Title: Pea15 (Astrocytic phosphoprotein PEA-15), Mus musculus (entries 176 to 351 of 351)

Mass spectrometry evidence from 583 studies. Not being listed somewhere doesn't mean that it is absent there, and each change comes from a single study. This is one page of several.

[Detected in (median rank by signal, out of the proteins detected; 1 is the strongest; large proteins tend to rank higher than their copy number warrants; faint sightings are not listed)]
- pulmonary artery smooth muscle cells; no. 1400 of 2200 (1 study)
- RAW264.7 cells; no. 2100 of 4900 (3 studies, 1200 to 4200)
- skeletal muscle; no. 1900 of 3800 (7 studies, 760 to 2400)
- bone marrow-derived dendritic cells; no. 1800 of 3200 (1 study)
- head; no. 2400 of 5800 (1 study)
- B16-F10 cells; no. 2700 of 7400 (1 study)
- liver-recruited macrophages; no. 2100 of 4600 (1 study)
- kidney tubules; no. 2500 of 6100 (2 studies, 2200 to 2800)
- lung neutrophils; no. 2000 of 3800 (1 study)
- visceral adipose tissue; no. 3100 of 8700 (1 study)
- gastrocnemius muscle; no. 2200 of 4100 (3 studies, 1600 to 2300)
- colon epithelial cells; no. 2800 of 6200 (2 studies, 660 to 4900)
- BMA3.1A7 cells; no. 2700 of 5500 (1 study)
- bone marrow; no. 3100 of 7600 (2 studies, 1900 to 4400)
- forearm bone; no. 2900 of 6400 (1 study)
- blood basophils; no. 2200 of 3700 (1 study)
- cardiomyocytes; no. 2800 of 5800 (2 studies, 2000 to 3500)
- glomerular endothelial cells; no. 2300 of 4000 (1 study)
- liver; no. 2800 of 5700 (47 studies, middle half 2300 to 3300)
- mIMCD3 cells; no. 2800 of 5400 (1 study)
- colon (Mus musculus with Citrobacter rodentium); no. 2700 of 4700 (1 study)
- CLU177 cells; no. 2600 of 4100 (1 study)
- Neuro-2a cells; no. 3400 of 7200 (2 studies, 2500 to 4300)
- T cells; no. 3100 of 6100 (3 studies, 1100 to 3300)
- proximal colon; no. 3100 of 5900 (1 study)
- KP-1 cells; no. 2400 of 3600 (1 study)
- embryo; no. 3100 of 5700 (1 study)
- sublingual gland; no. 2600 of 3900 (1 study)
- sperm; no. 2700 of 4200 (1 study)
- subcutaneous adipose tissue; no. 3900 of 8700 (1 study)
- femur; no. 3400 of 6200 (1 study)
- distal colon; no. 3300 of 6000 (1 study)
- pelvis; no. 3400 of 6100 (1 study)
- B16 cells; no. 3300 of 5600 (1 study)
- paw skin; no. 3700 of 6900 (2 studies, 2600 to 4800)
- γδT17 cells; no. 3500 of 6100 (1 study)
- adipose tissue; no. 3700 of 6500 (1 study)
- embryonic stem cells; no. 3800 of 6800 (3 studies, 2800 to 4600)
- CD8+ T cells; no. 3800 of 7100 (7 studies, 1700 to 4500)
- J774A.1 cells; no. 3500 of 5900 (1 study)
- ileum; no. 3600 of 6100 (1 study)
- mammary xenograft tumor (Homo sapiens with Mus musculus); no. 4200 of 8100 (1 study)
- pancreas; no. 4100 of 7400 (2 studies, 3000 to 5100)
- cancer-associated fibroblasts; no. 3500 of 5500 (1 study)
- AML cells; no. 3600 of 5600 (1 study)
- cytotoxic T cells; no. 3900 of 6600 (3 studies, 3600 to 4500)
- MIN6 cells; no. 4500 of 8300 (1 study)
- MH22a cells; no. 4000 of 6300 (1 study)
- gastruloids; no. 3800 of 5500 (1 study)
- hippocampal graft (Homo sapiens with Mus musculus); no. 4600 of 7600 (1 study)
- hepatocytes; no. 4400 of 6600 (3 studies, 1200 to 5200)

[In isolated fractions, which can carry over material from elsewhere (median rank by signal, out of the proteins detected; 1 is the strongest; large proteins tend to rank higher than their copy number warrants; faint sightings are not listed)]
- hippocampus, soluble fraction; no. 87 of 1500 (1 study)
- astrocytes, culture medium; no. 170 of 3400 (1 study)
- cortical neuron neurites, neurites; no. 210 of 4500 (1 study)
- hippocampus, cytosol; no. 310 of 7800 (1 study)
- sciatic nerve, myelin; no. 120 of 1000 (1 study)
- cerebral cortex, cytosol; no. 380 of 8200 (1 study)
- cortical cultures, culture medium (Mus musculus with Human alphaherpesvirus 1); no. 270 of 2600 (1 study)
- cortical cultures, culture medium; no. 270 of 2500 (1 study)
- cortical neuron soma, soma; no. 430 of 5800 (1 study)
- gonadal white adipocytes, culture medium; no. 520 of 6900 (1 study)
- cortical neurons, membranes; no. 320 of 1900 (1 study)
- brain, synaptic vesicles; no. 410 of 3100 (1 study)
- brain and spinal cord, myelin; no. 530 of 4400 (1 study)
- brain, membranes; no. 280 of 1100 (1 study)
- inferior colliculus, synaptosome-enriched P2 fraction; no. 610 of 4700 (1 study)
- hippocampus, synaptosomes; no. 580 of 4000 (4 studies, 450 to 760)
- cerebral cortex, synaptosomes; no. 860 of 8100 (1 study)
- brain microvessels, microvascular fragments; no. 940 of 9100 (1 study)
- brain, mitochondria; no. 550 of 2700 (2 studies, 510 to 580)
- iKras PDAC cells, OOPS organic phase; no. 590 of 2800 (1 study)
- striatum, synaptosomes; no. 1200 of 7800 (1 study)
- synaptosomes; no. 750 of 3000 (1 study)
- spinal cord, insoluble fraction; no. 870 of 3800 (1 study)
- brain, extracellular vesicles; no. 820 of 2900 (2 studies, 540 to 1100)
- cerebral cortex, synaptoneurosomes; no. 1300 of 5500 (2 studies, 640 to 1900)
- embryonic stem cells, nucleus; no. 1200 of 4200 (1 study)
- lung, nuclear extract; no. 1700 of 7400 (1 study)
- bone marrow, cytoplasm; no. 2000 of 8000 (1 study)

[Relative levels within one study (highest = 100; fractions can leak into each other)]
- spleen 100, lung 93, thymus 29
- microglia 100, cultured microglia 31, BV-2 cells 26
- brain 100, kidney 17, liver 16
- brain 100, gonadal adipose tissue 50, subcutaneous white adipose tissue 49, lung 39, down to bone marrow 6
- sciatic nerve 100, dorsal root ganglion 38, dorsal spinal cord 36, paw skin 14
- fractions of neural stem cells: cytosol 100, whole 43, nucleus 4

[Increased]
- splenic follicular B cells from mice, sorted and activated in culture with anti-IgM and IL-4 for 24 h | Myc knockout vs control | 1.6× (n=3)
- primary B cells from mouse lymph nodes | activated vs naive | 1.8× (n=3)
- cytoplasmic fraction of bone marrow cells from INR leukemic mice co-cultured with bone marrow endothelial cells | Compound 27 Elovl1 inhibitor (5 days) vs vehicle | 1.7× (n=3)
- membrane fraction of bone marrow cells from INR leukemic mice co-cultured with bone marrow endothelial cells | Compound 27 Elovl1 inhibitor (7 days) vs vehicle | 1.9× (n=3)
- mouse embryonic fibroblasts and early iPSC colonies during reprogramming with Yamanaka factors | day 3 vs day 0 of reprogramming, CYLD-deficient | 2.7× (n=3)
- mouse embryonic stem cells (E14TG2a) differentiated towards epiblast-like cells | 24 h of epiblast-like cell induction vs untreated | 11× (n=4)
- mouse embryonic stem cells (E14TG2a) differentiated towards epiblast-like cells | 48 h of epiblast-like cell induction vs untreated | 36× (n=4)
- mouse embryonic stem cells (E14TG2a) differentiated towards epiblast-like cells | 72 h of epiblast-like cell induction vs untreated | 45× (n=4)
- epiblast-like cells differentiated for 48 h from mouse J1 embryonic stem cells vs naive mouse J1 embryonic stem cells cultured in 2i/LIF | epiblast-like cells (48 h differentiation) vs naive embryonic stem cells, both wild type | 4× (n=3)
- mouse EPP2 pancreatic cancer cells with doxycycline-induced Cas9 | 50 nM rapamycin (40 h) vs DMSO in control cells | 1.7× (n=5)
- mouse EPP2 pancreatic cancer cells with doxycycline-induced Cas9 | 50 nM rapamycin (40 h) vs DMSO in Ctu1 knockout cells | 2.2× (n=5)
- mouse EPP2 pancreatic cancer cells with doxycycline-induced Cas9 | 50 nM rapamycin (40 h) vs DMSO in Elp3 knockout cells | 2× (n=5)
- mouse embryonic stem cell-derived gastruloids | 48 h vs 0 h | 1.5× (n=3)
- mouse embryonic stem cell-derived gastruloids | 120 h vs 0 h | 1.7× (n=3)
- mouse embryonic stem cell-derived gastruloids | 96 h vs 0 h | 1.6× (n=3)
- hearts of mice | AAV wild-type Rbm20 vs PBS, in wild-type mice | 1.3× (n=4)
- immortalized adult-derived mouse microglial (IMG) cells | LPS (24 h) vs untreated, in wild type cells | 1.6× (n=3)
- inguinal white adipose tissue of adult male C57BL/6J mice | high-fat diet-induced obesity vs chow-fed control | 2.2× (n=5)
- kidney of adult mice | unilateral ureteral obstruction vs sham operation | 9.4× (n=5)
- kidney of male mice | ischemia-reperfusion injury vs sham, both on control diet | 1.7× (n=3)
- kidney of mice with hepatocyte-specific Uox deletion and control mice | liver-specific Uox knockout vs control | 1.7× (n=6)
- mouse kidney medullary (KM) cells | ethanol vs untreated, in Bbs4 knockout cells | 2.4× (n=3)
- whole lenses of postnatal day 1 C57BL/6J mice vs whole lenses of embryonic day 15.5 C57BL/6J mice | postnatal day 1 vs embryonic day 15.5, wild type | 1.3× (n=3)
- whole lenses of postnatal day 30 C57BL/6J mice vs whole lenses of postnatal day 1 C57BL/6J mice | postnatal day 30 vs postnatal day 1, wild type | 1.3× (n=3)
- leukemia stem cell-enriched GFP+Kit+ bone marrow cells from mice transplanted with LSK cells transduced with an oncogene | AML1-ETO-driven vs MLL-AF9-driven leukemia | 5.8× (n=4)
- liver of male C57BL/6 mice | CCl4 vs olive oil control | 1.5× (n=3)
- livers of adult female mice after 24 h fasting | hepatocyte Tsc1 knockout with RagA GTP vs wild type | 1.4× (n=4)
- liver of mice | advanced NASH (fibrotic) vs normal | 2.3× (n=8)
- cytoplasmic fraction of livers from 3-month-old C57BL/6 mice | hepatocyte-specific Atg7 knockout vs control | 4.1×
- cytoplasmic fraction of livers from 3-month-old C57BL/6 mice | hepatocyte Atg7 knockout with p62 S351A vs control | 3.2×
- liver of adult male mice | fast food-mimicking diet vs low-fat diet, both at 22 °C for 24 weeks | 1.8× (n=6)
- cultured primary mouse mast cells | IgE and IL-33 vs untreated | 2× (n=4)
- cultured primary mouse mast cells | IL-4 and IL-33 vs untreated | 1.9× (n=4)
- mouse NIH-3T3 fibroblasts | valinomycin vs vehicle | 2.6× (n=3)
- right ventricle of mice | Pkp2 conditional knockout vs control | 1.4× (n=5)
- superior mesenteric artery of 14-week-old mice | smooth muscle-specific LRP1 knockout vs wild type | quantified only in LRP1 knockout (n=4)
- testis of six-week-old male C57 mice | NHWD870 (4 mg/kg, 3 weeks) vs untreated | 1.6× (n=3)

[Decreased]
- CD19+ B cells sorted from lymph nodes of adult C57BL/6 mice | LPS and IL-4 (24 h) vs naive | 1.6× (n=3)
- B cells purified from lymph nodes of adult C57BL/6 mice | anti-CD40 (40 h) vs naive | 3.2× (n=3)
- primary CD4+ T cells from mice transduced with a Foxk1 vector vs primary CD4+ T cells from mice transduced with an empty vector | FOXK1 overexpression vs empty vector, both activated with CD3/CD28 for 48 h | 1.7× (n=4)
- primary CD4+ T cells from mice transduced with an empty vector | CD3/CD28 activation for 24 h vs non-stimulated, empty vector | 2× (n=4)
- primary CD4+ T cells from mice transduced with an empty vector | CD3/CD28 activation for 48 h vs non-stimulated, empty vector | 1.9× (n=4)
- CD8 T cells from spleen of mice | Ant2 knockout vs wild type | quantified only in Wild type (n=5)
- CD8+ T cells from wild-type mice | CD3/CD28 stimulation for 48 h vs not stimulated, Foxk1 knockout | 6× (n=4)
- EpCAM+ colonic epithelial cells sorted from distal colon of C57BL/6 mice | wild-type C. rodentium-attached cells (6 dpi) vs uninfected | 2× (n=3)
- EpCAM+ colonic epithelial cells sorted from distal colon of C57BL/6 mice | CRM12 C. rodentium-attached cells (6 dpi) vs uninfected | 2.2× (n=3)
- EpCAM+ colonic epithelial cells sorted from distal colon of C57BL/6 mice | C. rodentium-attached vs non-attached cells, CRM12 infection at 6 dpi | 1.5× (n=3)
- astrocytes cultured from postnatal cerebral cortex of C57BL/6J mice | EGF + bFGF vs bFGF alone (10-day culture) | 1.6× (n=4)
- cultured mouse cells with wild-type ZNG1 | Beng50 vs untreated, wild-type cells | 1.8× (n=4)
- cultured mouse cells with mutant ZNG1 vs cultured mouse cells with wild-type ZNG1 | ZNG1 mutant vs wild type, both with Beng50 | 2.6× (n=4)
- organotypic hippocampal slice cultures from C57BL/6 mouse pups | Sindbis-eGFP vector (72 h) vs PBS injection | 1.6× (n=6)
- whole lenses of postnatal day 1 C57BL/6J mice | K6W-Ub transgenic vs wild type, at postnatal day 1 | 1.4× (n=3)
- distant normal liver tissue of mice with hepatocellular carcinoma | HCC recurrence vs no recurrence | 1.6× (n=7)
- mouse embryonic fibroblast (MEF) cells | osmotic stress (sucrose 450 mosm/L, 24 h) vs control medium, both mock transfected | 2.2× (n=5)
- mouse embryonic fibroblast (MEF) cells | osmotic stress (sucrose 450 mosm/L, 24 h) vs control medium, both Bpgm knockdown | 2.4× (n=5)
- purified monocytic myeloid-derived suppressor cells differentiated ex vivo from bone marrow of C57BL/6 mice vs ex vivo differentiated bone marrow-derived myeloid cells of C57BL/6 mice cultured in B16F0-MCSF conditioned medium | monocytic MDSC vs TAM | quantified only in TAM (n=3)
- naive CD4+ T cells purified from spleens of mice | 24 h activation with anti-CD3/CD28 vs resting, young mice | 2.6× (n=3)
- neural stem cells differentiated in culture from mouse E14 embryonic stem cells | Mettl9 knockout vs wild type | 2× (n=3)
- primary hepatocytes isolated from liver of adult male C57BL/6NTac mice and 2D-cultured vs liver of adult male C57BL/6NTac mice | 24 h 2D culture of primary hepatocytes vs whole liver | 4.6× (n=8)
- sciatic nerve of 4-week-old male mice | spared nerve injury vs sham surgery, 14 days after | 1.5× (n=6)
- sorted male germ cells from mouse testis | zygotene vs leptotene spermatocytes | 1.9× (n=3)
- murine T cells | hypoxia vs normoxia, wild type | 1.7× (n=4)

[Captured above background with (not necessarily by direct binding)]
- streptavidin pull-downs of biotinylated proteins from cortex of adult mice with astrocyte-specific AAV expression | astrocyte TurboID pull-down vs tdTomato control pull-down, both PBS-injected | 6.7× (n=3)
- streptavidin pull-downs of biotinylated proteins from cortex of adult mice with astrocyte-specific AAV expression | astrocyte TurboID pull-down vs tdTomato control pull-down, both LPS-injected | 14× (n=3)
- streptavidin pull-downs from brainstem of adult mice | TH-Cre;Rosa26-TurboID biotinylated-protein pull-down vs wild-type without TurboID | 2.6× (n=3)
- biotin-phenol proximity-labeled streptavidin pull-downs from AAV-infected primary mouse cortical neurons | APEX2-CDK3 proximity labeling vs control AAV | 3.9× (n=3)
- streptavidin pull-downs of BirA*-fusion proximity labeling in mouse embryonic fibroblasts (MEFs) | BirA*-Roquin-1 pull-down vs BirA* alone | 2.4× (n=4)

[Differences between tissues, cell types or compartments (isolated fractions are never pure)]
- Mus musculus | brain capillary fraction vs whole brain lysate | 5.1× lower (n=4)
- Mus musculus | isolated brain endothelial cells vs full brain tissue | 2.2× lower (n=4)
- Mus musculus synaptic membranes | cerebellum vs hippocampus, males | 3.1× higher (n=4)
- Mus musculus | dentate gyrus granule cells vs CA pyramidal cells | 1.7× higher (n=2)
- Mus musculus | kidney vs brain | 6× lower (n=2)
- Mus musculus nuclear extract | kidney vs liver, ZT4 | 4.4× higher (n=3)
- Mus musculus nuclear extract | kidney vs liver, ZT7 | 6.2× higher (n=3)
- Mus musculus | liver vs brain | 6.5× lower (n=2)
- Mus musculus | lung vs kidney | quantified only in lung (n=3)
- Mus musculus nuclear extract | lung vs liver, ZT7 | 20× higher (n=3)
- Mus musculus nuclear extract | lung vs liver, ZT10 | 4.1× higher (n=3)
- mouse neural stem cells | nucleus vs whole cell input | 11× lower (n=4)
- mouse neural stem cells | nucleus vs cytosol | 23× lower (n=4)
- Mus musculus | thymus vs spleen | 3.6× lower (n=3)

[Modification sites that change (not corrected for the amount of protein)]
- S104 phosphorylation (Q62048): hippocampus of adult male C57BL/6N mice | pilocarpine-induced status epilepticus vs mock treatment, both 4 h after, diazepam given to both | 2.1× lower (n=4)
- S116 phosphorylation (Q62048): mouse 3T3-L1 adipocytes differentiated in culture | chronic insulin vs untreated, both insulin-stimulated | 1.6× higher (n=4)
- S116 phosphorylation (Q62048): mouse 3T3-L1 adipocytes differentiated in culture | dexamethasone vs untreated, both insulin-stimulated | 1.9× lower (n=4)
- S116 phosphorylation (UID44614): mouse IB10 embryonic stem cells | 1 Gy X-rays vs unirradiated, 4 h after irradiation | 1.7× lower (n=6)
- S116 phosphorylation (Q62048): mouse NIH3T3 cell clones stably expressing human Erk1 | day 3 vs day 1 after plating, Erk1 R84H | 2.5× higher (n=3)
- S116 phosphorylation (Q62048): mouse NIH3T3 cell clones stably expressing human Erk1 | BVD-523 vs no inhibitor, Erk1 R84S, day 3 | 3.5× higher (n=3)
- S116 phosphorylation (Q62048): mouse NMuMG mammary epithelial cells stably expressing the indicated construct | full-length Fgfr2 overexpression vs GFP | 1.9× higher (n=4)
- S61 phosphorylation (Q62048): mouse 3T3-L1 adipocytes differentiated in culture | TNF vs untreated, both insulin-stimulated | 1.6× higher (n=4)
- S90 phosphorylation (Q62048): ULK1/ULK2 double knockout mouse embryonic fibroblasts | human ULK1 re-expression vs vector control, both starved in HBSS | 5.6× higher (n=5)
- S90 phosphorylation (Q62048): hippocampus of adult male C57BL/6N mice | pilocarpine-induced status epilepticus vs mock treatment, both 4 h after, diazepam given to both | 1.5× higher (n=4)